Title: SOX7, Transcription factor SOX-7 in Homo sapiens

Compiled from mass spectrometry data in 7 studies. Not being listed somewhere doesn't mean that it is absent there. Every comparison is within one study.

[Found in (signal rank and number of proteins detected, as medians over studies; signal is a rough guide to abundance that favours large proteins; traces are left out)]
- SW1990 cells: #4300 of 7000 (1 study)
- HUVEC: #5900 of 8500 (1 study)
- aortic endothelial cells: #6000 of 8600 (1 study)

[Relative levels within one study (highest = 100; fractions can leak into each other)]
- NALM-6 cells 100, Kasumi-2 cells 74, HAL-01 cells 73, MHH-CALL-3 cells 69, down to MOLT-14 cells 13

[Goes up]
- MG132 vs DMSO in complete medium — human HEK293T cells — 1.6-fold (n=4)
- MLN4924 vs DMSO in complete medium — human HEK293T cells — 2.2-fold (n=4)
- MG132 vs DMSO in cysteine-free medium — human HEK293T cells — 2.1-fold (n=4)
- MLN4924 vs DMSO in cysteine-free medium — human HEK293T cells — 1.9-fold (n=4)
- iPSC-derived endothelial cells (day 21) vs undifferentiated iPSCs — human iPSC-derived endothelial cells vs human induced pluripotent stem cells — quantified only in iEC (n=3)

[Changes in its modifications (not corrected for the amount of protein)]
- S137 phosphorylation (Q9BT81): 10% serum (10 min) vs untreated — human HaCaT cells — 19-fold higher (n=4)
- S166 phosphorylation (Q9BT81): hypoxia and glucose deprivation vs normoxia and glucose-replete — human 5637 bladder cancer cells — quantified only in 5637 normoxia (n=3)